HexCer 41:0;O3

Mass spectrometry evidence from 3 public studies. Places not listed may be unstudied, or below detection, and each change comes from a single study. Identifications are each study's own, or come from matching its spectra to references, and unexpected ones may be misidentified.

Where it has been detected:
* whole body (Haemonchus contortus) | 1 study
* stool (Homo sapiens) | 1 study
* feces (Mus musculus) | 1 study